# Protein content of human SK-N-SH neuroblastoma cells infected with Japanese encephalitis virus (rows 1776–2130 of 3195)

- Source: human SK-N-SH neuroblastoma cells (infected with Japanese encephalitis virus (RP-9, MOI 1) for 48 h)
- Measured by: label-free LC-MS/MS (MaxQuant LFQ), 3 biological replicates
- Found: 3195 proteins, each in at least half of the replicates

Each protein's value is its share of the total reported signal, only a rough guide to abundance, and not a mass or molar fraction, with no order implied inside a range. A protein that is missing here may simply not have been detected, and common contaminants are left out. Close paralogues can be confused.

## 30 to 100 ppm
Symbol	Name
AASDHPPT	L-aminoadipate-semialdehyde dehydrogenase-phosphopantetheinyl transferase
ABAT	4-aminobutyrate aminotransferase, mitochondrial
ABCD3	ATP-binding cassette sub-family D member 3
ADI1	Acireductone dioxygenase
ADSL	Adenylosuccinate lyase
AKT1	RAC-alpha serine/threonine-protein kinase
ANKFY1	Rabankyrin-5
ANXA3	Annexin A3
AP1G1	AP-1 complex subunit gamma-1
APOO	MICOS complex subunit MIC26
APPL1	DCC-interacting protein 13-alpha
AQR	RNA helicase aquarius
ARL6IP5	PRA1 family protein 3
ARPC5L	Actin-related protein 2/3 complex subunit 5-like protein
ATP5MF	ATP synthase F(0) complex subunit f, mitochondrial
ATP6V0A1	V-type proton ATPase 116 kDa subunit a 1
ATP6V1E1	V-type proton ATPase subunit E 1
ATP6V1G1	V-type proton ATPase subunit G 1
ATP6V1H	V-type proton ATPase subunit H
ATRX	Transcriptional regulator ATRX
BAX	Apoptosis regulator BAX
BCAT2	Branched-chain-amino-acid aminotransferase, mitochondrial
BCKDHB	2-oxoisovalerate dehydrogenase subunit beta, mitochondrial
BID	BH3-interacting domain death agonist
BROX	BRO1 domain-containing protein BROX
BTF3L4	Transcription factor BTF3 homolog 4
BZW2	eIF5-mimic protein 1
CASP3	Caspase-3
CDK5RAP3	CDK5 regulatory subunit-associated protein 3
CHAMP1	Chromosome alignment-maintaining phosphoprotein 1
CHCHD2/CHCHD2P9	Coiled-coil-helix-coiled-coil-helix domain-containing protein 2
CHMP2A	Charged multivesicular body protein 2a
CIAO2B	Cytosolic iron-sulfur assembly component 2B
CLNS1A	Methylosome subunit pICln
CNRIP1	CB1 cannabinoid receptor-interacting protein 1
CNTFR	Ciliary neurotrophic factor receptor subunit alpha
COA6	Cytochrome c oxidase assembly factor 6 homolog
COL18A1	Collagen alpha-1(XVIII) chain
COL1A2	Collagen alpha-2(I) chain
CORO7	Coronin-7
COX7C	Cytochrome c oxidase subunit 7C, mitochondrial
CPD	Carboxypeptidase D
CPSF1	Cleavage and polyadenylation specificity factor subunit 1
CPT2	Carnitine O-palmitoyltransferase 2, mitochondrial
CRACD	Capping protein-inhibiting regulator of actin dynamics
CWC15	Spliceosome-associated protein CWC15 homolog
CYRIB	CYFIP-related Rac1 interactor B
CZIB	CXXC motif containing zinc binding protein
DAP3	Small ribosomal subunit protein mS29
DCTD	Deoxycytidylate deaminase
DCTPP1	dCTP pyrophosphatase 1
DDC	Aromatic-L-amino-acid decarboxylase
DDX20	Probable ATP-dependent RNA helicase DDX20
DDX56	Probable ATP-dependent RNA helicase DDX56
DNAJC3	DnaJ homolog subfamily C member 3
DNPH1	5-hydroxymethyl-dUMP N-hydrolase
DNTTIP2	Deoxynucleotidyltransferase terminal-interacting protein 2
DOCK7	Dedicator of cytokinesis protein 7
DPF2	Zinc finger protein ubi-d4
DPM3	Dolichol-phosphate mannosyltransferase subunit 3
DPY30	Protein dpy-30 homolog
DYNLL2	Dynein light chain 2, cytoplasmic
EDC3	Enhancer of mRNA-decapping protein 3
EDIL3	EGF-like repeat and discoidin I-like domain-containing protein 3
EEF1E1	Eukaryotic translation elongation factor 1 epsilon-1
EGFR	Epidermal growth factor receptor
EIF2B3	Translation initiation factor eIF2B subunit gamma
EIF4EBP1	Eukaryotic translation initiation factor 4E-binding protein 1
EIF4G3	Eukaryotic translation initiation factor 4 gamma 3
EMC2	ER membrane protein complex subunit 2
ENSA	Alpha-endosulfine
EPB41	Protein 4.1
EPN1	Epsin-1
ERLEC1	Endoplasmic reticulum lectin 1
EXOSC10	Exosome complex component 10
EXOSC2	Exosome complex component RRP4
EXOSC9	Exosome complex component RRP45
FAM114A1	Protein NOXP20
FAM3C	Protein FAM3C
FAM91A1	Protein FAM91A1
FAM98A	Protein FAM98A
FECH	Ferrochelatase, mitochondrial
FMN2	Formin-2
FN3KRP	Ketosamine-3-kinase
FTO	Alpha-ketoglutarate-dependent dioxygenase FTO
GALE	UDP-glucose 4-epimerase
GCDH	Glutaryl-CoA dehydrogenase, mitochondrial
GCSH	Glycine cleavage system H protein, mitochondrial
GDAP1	Ganglioside-induced differentiation-associated protein 1
GEMIN5	Gem-associated protein 5
GLRX5	Glutaredoxin-related protein 5, mitochondrial
GLUL	Glutamine synthetase
GMFB	Glia maturation factor beta
GMPR2	GMP reductase 2
GNA11	Guanine nucleotide-binding protein subunit alpha-11
GNAO1	Guanine nucleotide-binding protein G(o) subunit alpha
GNG8	Guanine nucleotide-binding protein G(I)/G(S)/G(O) subunit gamma-8
GNL1	Guanine nucleotide-binding protein-like 1
GPKOW	G-patch domain and KOW motifs-containing protein
GRWD1	Glutamate-rich WD repeat-containing protein 1
GUK1	Guanylate kinase
H2AC6/H2AC25/H2AC4	Histone H2A type 1-C
H6PD	GDH/6PGL endoplasmic bifunctional protein
HAGH	Hydroxyacylglutathione hydrolase, mitochondrial
HDAC1	Histone deacetylase 1
HMOX2	Heme oxygenase 2
HSD17B12	Very-long-chain 3-oxoacyl-CoA reductase
HTRA2	Serine protease HTRA2, mitochondrial
IDH3G	Isocitrate dehydrogenase [NAD] subunit gamma, mitochondrial
IFIT2	Interferon-induced protein with tetratricopeptide repeats 2
IFIT5	Interferon-induced protein with tetratricopeptide repeats 5
ILKAP	Integrin-linked kinase-associated serine/threonine phosphatase 2C
IMPA1	Inositol monophosphatase 1
IMPDH1	Inosine-5'-monophosphate dehydrogenase 1
KANK2	KN motif and ankyrin repeat domain-containing protein 2
KRT18	Keratin, type I cytoskeletal 18
LAMTOR2	Ragulator complex protein LAMTOR2
LARP7	La-related protein 7
LIMD2	LIM domain-containing protein 2
LIN7C	Protein lin-7 homolog C
LSAMP	Limbic system-associated membrane protein
LSM12	Protein LSM12
LSM14B	Protein LSM14 homolog B
LSM4	U6 snRNA-associated Sm-like protein LSm4
LSM5	U6 snRNA-associated Sm-like protein LSm5
MACF1	Microtubule-actin cross-linking factor 1, isoforms 1/2/3/4/5
MAGEA10	Melanoma-associated antigen 10
MAGEC1	Melanoma-associated antigen C1
MAP2K1	Dual specificity mitogen-activated protein kinase kinase 1
MAP4K4	Mitogen-activated protein kinase kinase kinase kinase 4
MEPCE	7SK snRNA methylphosphate capping enzyme
MGST3	Glutathione S-transferase 3, mitochondrial
MICOS13	MICOS complex subunit MIC13
MINPP1	Multiple inositol polyphosphate phosphatase 1
MIPEP	Mitochondrial intermediate peptidase
MIX23	Protein MIX23
MMUT	Methylmalonyl-CoA mutase, mitochondrial
MPHOSPH10	U3 small nucleolar ribonucleoprotein protein MPP10
MRPL14	Large ribosomal subunit protein uL14m
MRPL16	Large ribosomal subunit protein uL16m
MRPL19	Large ribosomal subunit protein bL19m
MRPL2	Large ribosomal subunit protein uL2m
MRPL20	Large ribosomal subunit protein bL20m
MRPL22	Large ribosomal subunit protein uL22m
MRPL23	Large ribosomal subunit protein uL23m
MRPL28	Large ribosomal subunit protein bL28m
MRPL43	Large ribosomal subunit protein mL43
MRPL48	Large ribosomal subunit protein mL48
MRPL9	Large ribosomal subunit protein bL9m
MRPS17	Small ribosomal subunit protein uS17m
MRPS18A	Large ribosomal subunit protein mL66
MRPS18B	Small ribosomal subunit protein mS40
MRPS2	Small ribosomal subunit protein uS2m
MRPS26	Small ribosomal subunit protein mS26
MRPS30	Large ribosomal subunit protein mL65
MRPS35	Small ribosomal subunit protein mS35
MRPS5	Small ribosomal subunit protein uS5m
MRPS9	Small ribosomal subunit protein uS9m
MTA1	Metastasis-associated protein MTA1
MTHFD2	Bifunctional methylenetetrahydrofolate dehydrogenase/cyclohydrolase, mitochondrial
MTOR	Serine/threonine-protein kinase mTOR
MYO6	Unconventional myosin-VI
NAPG	Gamma-soluble NSF attachment protein
NCAPD2	Condensin complex subunit 1
NCSTN	Nicastrin
NDUFA13	NADH dehydrogenase [ubiquinone] 1 alpha subcomplex subunit 13
NDUFA2	NADH dehydrogenase [ubiquinone] 1 alpha subcomplex subunit 2
NDUFB4	NADH dehydrogenase [ubiquinone] 1 beta subcomplex subunit 4
NDUFB9	NADH dehydrogenase [ubiquinone] 1 beta subcomplex subunit 9
NDUFS8	NADH dehydrogenase [ubiquinone] iron-sulfur protein 8, mitochondrial
NECAP2	Adaptin ear-binding coat-associated protein 2
NFS1	Cysteine desulfurase
NHLRC2	NHL repeat-containing protein 2
NIF3L1	NIF3-like protein 1
NIFK	MKI67 FHA domain-interacting nucleolar phosphoprotein
NLN	Neurolysin, mitochondrial
NOL6	Nucleolar protein 6
NOP10	H/ACA ribonucleoprotein complex subunit 3
NOP16	Nucleolar protein 16
NOVA2	RNA-binding protein Nova-2
NRBP1	Nuclear receptor-binding protein
NRDC	Nardilysin
NSDHL	Sterol-4-alpha-carboxylate 3-dehydrogenase, decarboxylating
NUDCD3	NudC domain-containing protein 3
NUDT1	Oxidized purine nucleoside triphosphate hydrolase
NUFIP2	FMR1-interacting protein NUFIP2
NUP43	Nucleoporin Nup43
NUP58	Nucleoporin p58/p45
OCIAD2	OCIA domain-containing protein 2
P3H4	Endoplasmic reticulum protein SC65
PAAF1	Proteasomal ATPase-associated factor 1
PAF1	RNA polymerase II-associated factor 1 homolog
PCK2	Phosphoenolpyruvate carboxykinase [GTP], mitochondrial
PDGFRB	Platelet-derived growth factor receptor beta
PDHX	Pyruvate dehydrogenase protein X component, mitochondrial
PDP1	[Pyruvate dehydrogenase [acetyl-transferring]]-phosphatase 1, mitochondrial
PDPR	Pyruvate dehydrogenase phosphatase regulatory subunit, mitochondrial
PDXK	Pyridoxal kinase
PFKL	ATP-dependent 6-phosphofructokinase, liver type
PIGN	GPI ethanolamine phosphate transferase 1
PIN1	Peptidyl-prolyl cis-trans isomerase NIMA-interacting 1
PLBD2	Putative phospholipase B-like 2
PMM2	Phosphomannomutase 2
PNPO	Pyridoxine-5'-phosphate oxidase
POLDIP3	Polymerase delta-interacting protein 3
POLR1C	DNA-directed RNA polymerases I and III subunit RPAC1
POLR1G	DNA-directed RNA polymerase I subunit RPA34
POLR2A	DNA-directed RNA polymerase II subunit RPB1
POLR2B	DNA-directed RNA polymerase II subunit RPB2
POLR2E	DNA-directed RNA polymerases I, II, and III subunit RPABC1
PPAT	Amidophosphoribosyltransferase
PPFIBP1	Liprin-beta-1
PPIC	Peptidyl-prolyl cis-trans isomerase C
PPIG	Peptidyl-prolyl cis-trans isomerase G
PPIL1	Peptidyl-prolyl cis-trans isomerase-like 1
PPOX	Protoporphyrinogen oxidase
PPP1CC	Serine/threonine-protein phosphatase PP1-gamma catalytic subunit
PPP6C	Serine/threonine-protein phosphatase 6 catalytic subunit
PRAF2	PRA1 family protein 2
PRCC	Proline-rich protein PRCC
PRKACA	cAMP-dependent protein kinase catalytic subunit alpha
PRRC2A	Protein PRRC2A
PSMD10	26S proteasome non-ATPase regulatory subunit 10
PSMD9	26S proteasome non-ATPase regulatory subunit 9
PTCD3	Small ribosomal subunit protein mS39
PTGES2	Prostaglandin E synthase 2
PUM3	Pumilio homolog 3
PUS7	Pseudouridylate synthase 7 homolog
PYM1	Partner of Y14 and mago
RAD21	Double-strand-break repair protein rad21 homolog
RAD23A	UV excision repair protein RAD23 homolog A
RAP2B	Ras-related protein Rap-2b
RBBP5	Retinoblastoma-binding protein 5
RBM12B	RNA-binding protein 12B
RBX1	E3 ubiquitin-protein ligase RBX1
RDH11	Retinol dehydrogenase 11
REXO2	Oligoribonuclease, mitochondrial
RFC2	Replication factor C subunit 2
RFC4	Replication factor C subunit 4
RHEB	GTP-binding protein Rheb
RHOC	Rho-related GTP-binding protein RhoC
RIC8A	Chaperone Ric-8A
RNF2	E3 ubiquitin-protein ligase RING2
RPF2	Ribosome production factor 2 homolog
RRAS	Ras-related protein R-Ras
RRP1	Ribosomal RNA processing protein 1 homolog A
RRP15	RRP15-like protein
RTF1	RNA polymerase-associated protein RTF1 homolog
S100A4	Protein S100-A4
SAFB2	Scaffold attachment factor B2
SARM1	NAD(+) hydrolase SARM1
SCAMP1	Secretory carrier-associated membrane protein 1
SCPEP1	Retinoid-inducible serine carboxypeptidase
SDF2	Stromal cell-derived factor 2
SDF2L1	Stromal cell-derived factor 2-like protein 1
SEC16A	Protein transport protein Sec16A
SEC61A1/SEC61A2	Protein transport protein Sec61 subunit alpha isoform 1
SEC63	Translocation protein SEC63 homolog
SELENOF	Selenoprotein F
SHC1	SHC-transforming protein 1
SLC25A22	Mitochondrial glutamate carrier 1
SMARCB1	SWI/SNF-related matrix-associated actin-dependent regulator of chromatin subfamily B member 1
SMCHD1	Structural maintenance of chromosomes flexible hinge domain-containing protein 1
SMNDC1	Survival of motor neuron-related-splicing factor 30
SNX12	Sorting nexin-12
SOAT1	Sterol O-acyltransferase 1
SPATS2L	SPATS2-like protein
SPCS3	Signal peptidase complex subunit 3
SPTLC1	Serine palmitoyltransferase 1
SRPK2	SRSF protein kinase 2
SRSF4	Serine/arginine-rich splicing factor 4
SRSF5	Serine/arginine-rich splicing factor 5
STAM2	Signal transducing adapter molecule 2
STK24	Serine/threonine-protein kinase 24
STOM	Stomatin
STRN	Striatin
SUPT6H	Transcription elongation factor SPT6
SYMPK	Symplekin
TAX1BP3	Tax1-binding protein 3
TBCE	Tubulin-specific chaperone E
TFB2M	Dimethyladenosine transferase 2, mitochondrial
THOC3	THO complex subunit 3
THYN1	Thymocyte nuclear protein 1
TIMM10	Mitochondrial import inner membrane translocase subunit Tim10
TMA7	Translation machinery-associated protein 7
TMOD1	Tropomodulin-1
TNKS1BP1	182 kDa tankyrase-1-binding protein
TNPO3	Transportin-3
TRIO	Triple functional domain protein
TRIP13	Pachytene checkpoint protein 2 homolog
TRMT6	tRNA (adenine(58)-N(1))-methyltransferase non-catalytic subunit TRM6
TRMT61A	tRNA (adenine(58)-N(1))-methyltransferase catalytic subunit TRMT61A
TSR1	Pre-rRNA-processing protein TSR1 homolog
TUBB2A	Tubulin beta-2A chain
UACA	Uveal autoantigen with coiled-coil domains and ankyrin repeats
UBA5	Ubiquitin-like modifier-activating enzyme 5
UBE2H	Ubiquitin-conjugating enzyme E2 H
UBLCP1	Ubiquitin-like domain-containing CTD phosphatase 1
UBQLN4	Ubiquilin-4
UBXN4	UBX domain-containing protein 4
UFD1	Ubiquitin recognition factor in ER-associated degradation protein 1
UQCRQ	Cytochrome b-c1 complex subunit 8
USP9X	Ubiquitin carboxyl-terminal hydrolase 9X
UTP18	U3 small nucleolar RNA-associated protein 18 homolog
VPS45	Vacuolar protein sorting-associated protein 45
WASL	Actin nucleation-promoting factor WASL
WBP2	WW domain-binding protein 2
WDFY1	WD repeat and FYVE domain-containing protein 1
WDR36	WD repeat-containing protein 36
WDR75	WD repeat-containing protein 75
XPO5	Exportin-5
XRCC1	DNA repair protein XRCC1
ZFR	Zinc finger RNA-binding protein
ZNF207	BUB3-interacting and GLEBS motif-containing protein ZNF207
ZNRD2	Protein ZNRD2
ZPR1	Zinc finger protein ZPR1

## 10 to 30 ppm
Gene name	Name
AATF	Protein AATF
ACACA	Acetyl-CoA carboxylase 1
BMS1	Ribosome biogenesis protein BMS1 homolog
BYSL	Bystin
CSK	Tyrosine-protein kinase CSK
DHRS4	Dehydrogenase/reductase SDR family member 4
ENDOD1	Endonuclease domain-containing 1 protein
ENOPH1	Enolase-phosphatase E1
ERAP2	Endoplasmic reticulum aminopeptidase 2
EXOSC3	Exosome complex component RRP40
FKBP11	Peptidyl-prolyl cis-trans isomerase FKBP11
GADD45GIP1	Large ribosomal subunit protein mL64
GIPC1	PDZ domain-containing protein GIPC1
GNG5	Guanine nucleotide-binding protein G(I)/G(S)/G(O) subunit gamma-5
GOLGB1	Golgin subfamily B member 1
HSD17B11	Estradiol 17-beta-dehydrogenase 11
ITGA5	Integrin alpha-5
MAD1L1	Mitotic spindle assembly checkpoint protein MAD1
MRPL17	Large ribosomal subunit protein bL17m
MRPL27	Large ribosomal subunit protein bL27m
NACAD	NAC-alpha domain-containing protein 1
NDRG3	Protein NDRG3
NUBP1	Cytosolic Fe-S cluster assembly factor NUBP1
PARN	Poly(A)-specific ribonuclease PARN
PEF1	Peflin
PPP4R2	Serine/threonine-protein phosphatase 4 regulatory subunit 2
QKI	KH domain-containing RNA-binding protein QKI
RALB	Ras-related protein Ral-B
RTN1	Reticulon-1
SLC25A4	ADP/ATP translocase 1
SRP54	Signal recognition particle subunit SRP54
STX12	Syntaxin-12
TFCP2	Alpha-globin transcription factor CP2
TGOLN2	Trans-Golgi network integral membrane protein 2
TIMM8B	Mitochondrial import inner membrane translocase subunit Tim8 B
TOMM5	Mitochondrial import receptor subunit TOM5 homolog
TRNT1	CCA tRNA nucleotidyltransferase 1, mitochondrial
TTN	Titin
WDR3	WD repeat-containing protein 3